Homo sapiens CHMP2B (Charged multivesicular body protein 2b) (entries 1 to 206 of 619)

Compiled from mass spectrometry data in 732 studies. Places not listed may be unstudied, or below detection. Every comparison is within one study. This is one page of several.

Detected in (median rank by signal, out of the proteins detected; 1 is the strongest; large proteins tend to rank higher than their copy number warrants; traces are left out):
  temporal artery — rank 55 of 4200 (1 study)
  occipital artery — rank 470 of 4200 (1 study)
  HFFF-TERT fibroblasts (Homo sapiens with human cytomegalovirus) — rank 680 of 7300 (1 study)
  luminal progenitor cells — rank 670 of 5800 (1 study)
  SW1990 cells — rank 860 of 7000 (1 study)
  iPSC-derived cardioids — rank 830 of 4600 (1 study)
  pancreatic cancer cells — rank 1000 of 6300 (1 study)
  pleura — rank 990 of 5500 (1 study)
  SiHa cells (Homo sapiens with Human papillomavirus type 16) — rank 870 of 3900 (1 study)
  LX-2 cells — rank 1200 of 7300 (2 studies, 790 to 1600)
  embryoid bodies — rank 1200 of 7200 (1 study)
  osteoblasts — rank 1200 of 7100 (1 study)
  urine — rank 650 of 2000 (7 studies, 330 to 1700)
  giant cell tumor of bone cells — rank 1300 of 7000 (1 study)
  prefrontal cortex — rank 1400 of 8500 (1 study)
  pancreatic stellate cells — rank 490 of 1000 (1 study)
  foreskin fibroblasts — rank 1300 of 7200 (1 study)
  intestinal organoid monolayers (Homo sapiens with microbial community) — rank 1200 of 6300 (1 study)
  KM12SM cells — rank 1300 of 6700 (1 study)
  colorectal cancer organoids — rank 1300 of 6200 (1 study)
  GP2d cells — rank 1300 of 6200 (1 study)
  A549-ACE2 cells — rank 1200 of 5700 (3 studies, 640 to 2300)
  T-ALL cells — rank 1400 of 7500 (1 study)
  colon goblet cells — rank 1400 of 6800 (1 study)
  OKF6/TERT1 cells — rank 1100 of 4100 (1 study)
  mammary epithelial and breast cancer cell lines — rank 1100 of 4300 (1 study)
  A549-ACE2 cells (Homo sapiens with Severe acute respiratory syndrome-related coronavirus) — rank 1300 of 5700 (1 study)
  293T cells (Homo sapiens with Severe acute respiratory syndrome coronavirus 2) — rank 1500 of 7600 (1 study)
  pancreatic tumor — rank 1600 of 8200 (2 studies, 1200 to 2000)
  embryonic stem cells — rank 1600 of 8100 (4 studies, 1400 to 3100)
  A549-ACE2 cells (Homo sapiens with Severe acute respiratory syndrome coronavirus 2) — rank 1400 of 5700 (3 studies, 550 to 2400)
  fibroblasts (Homo sapiens with Murine respirovirus) — rank 1600 of 7300 (1 study)
  293T cells — rank 1600 of 7600 (1 study)
  breast cell lines — rank 910 of 2300 (1 study)
  BT-549 cells — rank 1500 of 5900 (4 studies, 810 to 2500)
  EGI-1 cells — rank 1400 of 5800 (1 study)
  A549 cells (Homo sapiens with Severe acute respiratory syndrome coronavirus 2) — rank 1500 of 6000 (2 studies, 1100 to 1800)
  Panc 10.05 cells — rank 1400 of 5500 (1 study)
  pheochromocytoma cells — rank 1200 of 3600 (1 study)
  KM12L4a cells — rank 1500 of 5600 (1 study)
  SCC13 cells — rank 1300 of 4400 (1 study)
  Capan-2 cells — rank 1400 of 4900 (1 study)
  glioma stem cells — rank 1800 of 8500 (2 studies, 1500 to 2200)
  HFFF2 cells — rank 1600 of 6700 (1 study)
  colon — rank 1300 of 4300 (3 studies, 1200 to 2800)
  Flp-In 293 cells — rank 1800 of 7700 (1 study)
  PC-3 cells — rank 1700 of 6900 (7 studies, 460 to 3500)
  testis — rank 1600 of 5700 (1 study)
  colon organoids — rank 1800 of 7500 (1 study)
  NCI-H1568 cells — rank 1800 of 7200 (1 study)
  tumor — rank 1600 of 6200 (1 study)
  bone marrow mesenchymal stem cells — rank 1800 of 7100 (1 study)
  AC16 cells (Homo sapiens with Severe acute respiratory syndrome coronavirus 2) — rank 1400 of 4400 (1 study)
  KM12C cells — rank 1700 of 6800 (1 study)
  colorectal tumor — rank 2100 of 10000 (1 study)
  stratum corneum — rank 1300 of 3500 (1 study)
  exocrine pancreas — rank 1600 of 5800 (2 studies, 1200 to 2100)
  LPS141 cells — rank 1800 of 6600 (1 study)
  keratinocytes — rank 1300 of 3800 (3 studies, 1300 to 1800)
  lung tumor — rank 1800 of 6800 (2 studies, 1400 to 2200)
  HEK293 Flp-In cells — rank 2000 of 8400 (1 study)
  hematopoietic stem cells — rank 1300 of 3500 (1 study)
  KMS-34 cells — rank 1500 of 4700 (1 study)
  Calu-3 cells (Homo sapiens with Severe acute respiratory syndrome coronavirus 2) — rank 1900 of 7400 (3 studies, 1500 to 2900)
  PANC-1 and stellate cell co-culture — rank 1100 of 2200 (1 study)
  pancreas — rank 1700 of 5400 (4 studies, 1200 to 3300)
  Huh7 cells (Homo sapiens with MERS coronavirus) — rank 1900 of 6900 (1 study)
  MOLT-4 cells — rank 1700 of 5600 (2 studies, 1400 to 2000)
  mesangial cells — rank 1900 of 6800 (1 study)
  breast — rank 1800 of 5900 (1 study)
  HFFF2 cells (Homo sapiens with Human betaherpesvirus 5) — rank 1900 of 6800 (1 study)
  SK-BR-3 cells — rank 1700 of 5700 (2 studies, 950 to 2500)
  H441 cells — rank 2000 of 7600 (3 studies, 970 to 3100)
  Ewing sarcoma cells — rank 2000 of 7300 (1 study)
  A549 cells — rank 1900 of 6500 (23 studies, middle half 1400 to 2200)
  U1 cells (Homo sapiens with Human immunodeficiency virus 1) — rank 1900 of 6400 (1 study)
  pericytes (Homo sapiens with Human immunodeficiency virus 1 with Severe acute respiratory syndrome coronavirus 2) — rank 1900 of 6500 (1 study)
  BLM cells — rank 2100 of 7700 (1 study)
  intermediate monocytes — rank 1500 of 4100 (1 study)
  HLE-B3 cells — rank 1600 of 4600 (1 study)
  MCF7 and T47D cells — rank 2100 of 7400 (1 study)
  midbrain organoids — rank 1900 of 6300 (1 study)
  Huh7 cells (Homo sapiens with Severe acute respiratory syndrome coronavirus 2) — rank 1900 of 5900 (2 studies, 1700 to 2100)
  kidney tubules — rank 1700 of 5000 (1 study)
  hTERT RPE-1 cells — rank 2200 of 7800 (2 studies, 1100 to 3300)
  EBC-1 cells — rank 2100 of 7100 (1 study)
  HaCaT cells (Homo sapiens with Human alphaherpesvirus 1) — rank 1900 of 5800 (1 study)
  pericytes (Homo sapiens with Severe acute respiratory syndrome coronavirus 2) — rank 2000 of 6500 (1 study)
  Ishikawa cells — rank 2100 of 6800 (1 study)
  SCC61 cells — rank 1400 of 3300 (1 study)
  A549 cells (Homo sapiens with Simian adenovirus Y25 with Severe acute respiratory syndrome coronavirus 2) — rank 2000 of 6400 (1 study)
  OCI-Ly1 cells — rank 2200 of 7900 (1 study)
  SW48 cells — rank 1500 of 3400 (1 study)
  bone marrow stromal cells — rank 1000 of 1600 (1 study)
  trophectoderm-like cells — rank 2400 of 8600 (1 study)
  HPAF-II cells — rank 1800 of 4900 (1 study)
  cartilage chondrocytes — rank 1400 of 3100 (1 study)
  osteosarcoma cells — rank 2200 of 7100 (1 study)
  substantia nigra — rank 1800 of 5000 (2 studies, 1600 to 2100)
  colorectal adenoma — rank 1900 of 5200 (2 studies, 1400 to 2300)
  dermal fibroblasts — rank 2000 of 5700 (8 studies, middle half 1900 to 2400)
  telencephalic organoids — rank 2000 of 5900 (1 study)
  SK-MEL-147 cells — rank 2300 of 8000 (1 study)
  SW480 cells — rank 2200 of 6900 (7 studies, 1800 to 4300)
  kidney tubular epithelial cells — rank 2500 of 9200 (1 study)
  fibroblasts — rank 2200 of 6800 (5 studies, 1100 to 3400)
  MelJuSo cells — rank 2200 of 6700 (1 study)
  H9 embryonic stem cells — rank 1800 of 4600 (1 study)
  microglia — rank 2300 of 7200 (1 study)
  esophagus — rank 2100 of 5900 (2 studies, 2000 to 2100)
  synovial fibroblasts — rank 1700 of 4100 (2 studies, 790 to 2700)
  KM12 cells — rank 2000 of 5500 (2 studies, 590 to 3400)
  SW1463 cells — rank 2500 of 8600 (1 study)
  skeletal muscle — rank 1800 of 4400 (2 studies, 1700 to 2000)
  prostate cancer organoids — rank 2300 of 7100 (1 study)
  HEK293 cells — rank 2300 of 6800 (33 studies, middle half 1700 to 2800)
  tear fluid — rank 1500 of 3100 (4 studies, 1200 to 2100)
  A549-hACE2 cells — rank 2300 of 6700 (1 study)
  NCI-H660 cells — rank 2700 of 9500 (1 study)
  MFM223 and MDA-MB-231 cells — rank 2300 of 6900 (1 study)
  OCI cells — rank 1500 of 2900 (1 study)
  HEK293T cells — rank 2100 of 5700 (27 studies, middle half 1300 to 2800)
  blood platelets — rank 1700 of 3700 (2 studies, 1500 to 1900)
  SNU-C5 cells (Homo sapiens with Escherichia coli) — rank 2700 of 9100 (1 study)
  pericytes — rank 2300 of 6500 (1 study)
  MRC-5 cells (Homo sapiens with Simian adenovirus Y25 with Severe acute respiratory syndrome coronavirus 2) — rank 2200 of 5900 (1 study)
  RKO cells — rank 2400 of 7000 (5 studies, 1700 to 3900)
  Caco-2 cells — rank 2200 of 6000 (4 studies, 1300 to 3200)
  MD55A3 cells — rank 2500 of 7700 (1 study)
  AsPC-1 cells — rank 2100 of 5300 (2 studies, 1900 to 2300)
  SEM cells — rank 2600 of 8100 (1 study)
  A549-hACE2 cells (Homo sapiens with Severe acute respiratory syndrome coronavirus 2) — rank 2300 of 6700 (1 study)
  Caco-2 cells (Homo sapiens with Severe acute respiratory syndrome coronavirus 2) — rank 2000 of 5100 (4 studies, 1300 to 2700)
  iPSC-derived midbrain dopaminergic neurons — rank 2400 of 6800 (2 studies, 2200 to 2600)
  SNU-C5 cells — rank 2600 of 8000 (1 study)
  Calu-3 cells — rank 2500 of 7400 (2 studies, 2200 to 2800)
  rectal cancer — rank 1800 of 4000 (1 study)
  MRC-5 cells — rank 2200 of 5900 (1 study)
  myotubes — rank 2000 of 4800 (1 study)
  stem cell-derived cerebral organoids — rank 2200 of 5600 (1 study)
  skin organoid epidermis — rank 2400 of 7100 (1 study)
  neutrophils — rank 1700 of 3200 (3 studies, 650 to 1900)
  HUVEC — rank 2700 of 8500 (3 studies, 2500 to 3400)
  A549 cells (Homo sapiens with Influenza A virus) — rank 2400 of 7100 (4 studies, 1900 to 2700)
  3D bone model — rank 1700 of 3300 (1 study)
  pancreatic duct-like organoids — rank 2100 of 5200 (2 studies, 1500 to 2700)
  SQ20B cells — rank 1700 of 3200 (1 study)
  PC-3 and PC-3M cells — rank 1500 of 2600 (1 study)
  SNU-387 cells — rank 2400 of 6300 (2 studies, 1500 to 3200)
  right atrium — rank 2200 of 5200 (2 studies, 1700 to 2600)
  breast tumor — rank 2300 of 5800 (2 studies, 1500 to 3000)
  gastric cancer cell lines — rank 2600 of 7500 (1 study)
  prostate cancer cells — rank 2700 of 8400 (2 studies, 1800 to 3700)
  Merkel cell carcinoma xenograft tumor (Homo sapiens with Mus musculus) — rank 3100 of 11000 (1 study)
  DLD-1 cells — rank 1900 of 4200 (8 studies, middle half 1900 to 2300)
  NCI-H1975 cells — rank 2700 of 7900 (1 study)
  melanoma — rank 2600 of 7300 (3 studies, 2500 to 2800)
  ABC-1 cells — rank 1800 of 3300 (1 study)
  MCF-7 cells — rank 2400 of 6400 (20 studies, middle half 1900 to 3300)
  DAOY cells — rank 2600 of 7000 (1 study)
  ChiPS4 cells — rank 1900 of 3900 (1 study)
  T47D cells — rank 2300 of 5700 (4 studies, 1400 to 2700)
  nasal epithelium ALI culture — rank 2000 of 4300 (1 study)
  SK-MEL-2 cells — rank 2500 of 6600 (1 study)
  SW620 cells — rank 2500 of 6700 (4 studies, 2000 to 3200)
  pancreatic islets — rank 2100 of 4700 (3 studies, 1700 to 3000)
  peripheral blood mononuclear cells — rank 2500 of 6500 (2 studies, 2200 to 2700)
  HAP1 cells — rank 2600 of 7100 (10 studies, middle half 2400 to 2800)
  LS174T cells — rank 2100 of 4700 (2 studies, 1500 to 2800)
  choroid plexus organoids — rank 2500 of 6300 (1 study)
  MDA-MB-231 cells — rank 2300 of 5700 (23 studies, middle half 1900 to 2800)
  skin — rank 2200 of 5000 (4 studies, 1900 to 3100)
  A431 cells — rank 2800 of 8000 (2 studies, 2600 to 3000)
  MM.1S cells — rank 2500 of 6100 (6 studies, 1200 to 3400)
  monocyte-derived macrophages — rank 2400 of 5700 (3 studies, 2200 to 3300)
  HFFF-TERT fibroblasts (Homo sapiens with Human betaherpesvirus 5) — rank 2600 of 7000 (2 studies, 960 to 4300)
  retinal pigment epithelium — rank 2700 of 7100 (1 study)
  WM239A cells — rank 2700 of 7200 (1 study)
  intestinal epithelial cell monolayers — rank 2300 of 5500 (1 study)
  urothelial cells — rank 2800 of 7500 (1 study)
  T-REx-293 cells — rank 3000 of 8900 (1 study)
  AGS cells — rank 2300 of 5300 (3 studies, 2100 to 2300)
  induced pluripotent stem cells — rank 2800 of 7700 (11 studies, middle half 1600 to 4000)
  H226 cells — rank 1800 of 3100 (1 study)
  HCCLM3 cells — rank 2500 of 5800 (1 study)
  Huh7 cells — rank 2800 of 7400 (9 studies, middle half 2100 to 3700)
  glioblastoma stem cells — rank 1900 of 3400 (1 study)
  pluripotent stem cells — rank 2400 of 5600 (1 study)
  blood neutrophils — rank 2100 of 4200 (2 studies, 1400 to 2800)
  SK-HEP-1 cells — rank 1900 of 3600 (1 study)
  spleen — rank 1800 of 3200 (1 study)
  enteroids — rank 2600 of 6300 (1 study)
  HT-29 cells — rank 2800 of 7500 (5 studies, 1600 to 5100)
  mesenchymal stem cells — rank 2300 of 4800 (4 studies, 1600 to 2800)
  Flp-In T-REx 293 cells — rank 3000 of 8300 (1 study)
  transplanted colon organoids — rank 2200 of 4700 (1 study)
  HK-2 cells (Homo sapiens with Severe acute respiratory syndrome coronavirus 2) — rank 2200 of 4300 (1 study)
  NCI-H23 cells — rank 2500 of 6100 (2 studies, 2100 to 3000)
  myoblasts — rank 1900 of 3400 (1 study)
  cardiac fibroblasts — rank 2100 of 3900 (1 study)
  sperm — rank 2700 of 6800 (2 studies, 2400 to 3100)
  A-498 cells — rank 2800 of 7400 (1 study)
  nasal epithelium ALI culture (Homo sapiens with Severe acute respiratory syndrome coronavirus 2) — rank 2200 of 4300 (1 study)
  IMR-90 cells — rank 2800 of 7500 (1 study)
  A2780 cells — rank 2800 of 7300 (3 studies, 1800 to 3000)
  CD8+ CAR-T cells — rank 2700 of 6400 (1 study)